GPNMB Glycoprotein nmb in Chlorocebus sabaeus

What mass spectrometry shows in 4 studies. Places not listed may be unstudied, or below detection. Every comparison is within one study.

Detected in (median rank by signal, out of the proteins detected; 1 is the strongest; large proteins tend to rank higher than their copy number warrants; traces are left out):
- Vero E6 cells (Chlorocebus sabaeus with Severe acute respiratory syndrome coronavirus 2) — #1500 of 4300 (2 studies, 1500 to 1600)
- COS-7 cells — #3000 of 7900 (1 study)
- Vero E6 cells — #2600 of 5100 (2 studies, 2100 to 3000)

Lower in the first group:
- Vero E6 African green monkey kidney cells; SARS-CoV-2 infection (24 h) vs mock: 2.9x (n=3)